Myg1 – MYG1 exonuclease, Rattus norvegicus

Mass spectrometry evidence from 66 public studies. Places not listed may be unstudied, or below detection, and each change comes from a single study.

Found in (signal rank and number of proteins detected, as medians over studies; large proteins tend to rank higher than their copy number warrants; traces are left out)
PC12 cells  no. 520 of 3600 (3 studies, 520 to 1200)
C6 cells  no. 480 of 1300 (1 study)
INS-1 cells  no. 990 of 5000 (1 study)
intestinal fluid  no. 320 of 480 (1 study)
heart primordium  no. 1300 of 7200 (1 study)
NR8383 macrophages  no. 560 of 1300 (1 study)
spermatocytes  no. 1100 of 4300 (1 study)
cultured neuronal cells  no. 1400 of 6300 (1 study)
spermatids  no. 1200 of 4200 (1 study)
astrocytes  no. 1100 of 3700 (1 study)
primitive heart tube  no. 1700 of 7100 (1 study)
NR8383 cells  no. 1200 of 3700 (2 studies, 680 to 1700)
cerebrospinal fluid  no. 640 of 990 (1 study)
INS-1E cells  no. 1700 of 6300 (2 studies, 1200 to 2200)
spinal cord  no. 1600 of 5500 (4 studies, 790 to 3300)
thymus  no. 1300 of 3800 (1 study)
testis  no. 1200 of 3000 (4 studies, 900 to 1800)
Sertoli cells  no. 1400 of 4400 (1 study)
INS-1 832/13 cells  no. 1400 of 3200 (1 study)
kidney  no. 1800 of 5100 (5 studies, 1600 to 3000)
ovary  no. 1300 of 2400 (1 study)
cardiomyocytes  no. 1600 of 3500 (4 studies, 1000 to 1700)
skeletal muscle  no. 1600 of 3400 (1 study)
neurointermediate lobe of pituitary  no. 2300 of 7400 (2 studies, 1900 to 2800)
cerebellum molecular layer  no. 2000 of 5100 (1 study)
cerebellar white matter  no. 1900 of 4900 (1 study)
spleen  no. 1400 of 2600 (1 study)
heart ventricle  no. 1300 of 2100 (1 study)
liver  no. 1800 of 3700 (7 studies, 840 to 3100)
RCS cells  no. 1700 of 3400 (1 study)
cortical neurons  no. 2000 of 4700 (1 study)
cardiac fibroblasts  no. 1600 of 2800 (1 study)
right atrium  no. 2400 of 5700 (1 study)
hippocampus  no. 2200 of 5200 (6 studies, 2100 to 3600)
oligodendrocyte precursor cells  no. 1800 of 3400 (1 study)
brain  no. 1700 of 3000 (4 studies, 1400 to 3200)
frontal cortex  no. 2200 of 4800 (1 study)
heart left ventricle  no. 2000 of 3900 (1 study)
right ventricle  no. 2500 of 5300 (1 study)
medial amygdala  no. 2300 of 4500 (1 study)
left atrium  no. 2700 of 5600 (1 study)
lateral septum  no. 2200 of 3800 (1 study)
medial prefrontal cortex  no. 2500 of 4500 (1 study)
bone marrow mesenchymal stromal cells  no. 3100 of 7300 (1 study)
left ventricle  no. 2700 of 5400 (1 study)
lung  no. 3300 of 7600 (2 studies, 2300 to 4200)
submandibular gland  no. 2700 of 4700 (1 study)
heart  no. 2700 of 4600 (5 studies, 2200 to 3700)
atrial cardiomyocytes  no. 2900 of 4400 (1 study)
trigeminal ganglion  no. 3200 of 4800 (1 study)
kidney tubules  no. 3700 of 5900 (1 study)
glomerulus  no. 3800 of 6200 (1 study)

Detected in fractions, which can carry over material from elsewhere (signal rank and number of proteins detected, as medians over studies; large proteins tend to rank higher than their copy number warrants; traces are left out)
INS-1E cells, cytoplasm  no. 890 of 6800 (1 study)
cultured neuronal cells, culture medium  no. 840 of 2900 (1 study)

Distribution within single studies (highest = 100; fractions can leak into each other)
testis 100, kidney 49, skeletal muscle 46, lung 26
fractions of INS-1E cells: cytoplasm 100, whole 28, membranes 4, nucleus 2

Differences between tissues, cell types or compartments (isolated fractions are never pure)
Rattus norvegicus INS-1E cells; cytoplasm vs total lysate: 2.8× higher (n=3)
Rattus norvegicus INS-1E cells; membrane fraction vs total lysate: 7.2× lower (n=3)
Rattus norvegicus INS-1E cells; nucleus vs total lysate: 17× lower (n=3)
Rattus norvegicus; lung vs kidney: 2× lower (n=4)
Rattus norvegicus; testis vs liver, both fresh frozen: 3.3× higher (n=4)
Rattus norvegicus; testis vs kidney: 2.1× higher (n=4)